# Pseudomonas aeruginosa PA14_22080 (Possible resolvase)

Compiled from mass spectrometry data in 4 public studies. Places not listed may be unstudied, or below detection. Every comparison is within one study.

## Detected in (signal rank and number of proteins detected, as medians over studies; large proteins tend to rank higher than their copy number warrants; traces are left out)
* cultured cells — no. 1900 of 2800 (3 studies, 1800 to 2000)

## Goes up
* 6 h vs 1 h of growth [Pseudomonas aeruginosa PA14 liquid cultures]: 1.5-fold (n=4)
* 10 h vs 1 h of growth [Pseudomonas aeruginosa PA14 liquid cultures]: 1.7-fold (n=4)

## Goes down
* nutrient-replete growth vs 48 h nitrogen starvation [Pseudomonas aeruginosa UCBPP-PA14 cells in MOPS minimal medium]: 2.9-fold (n=4)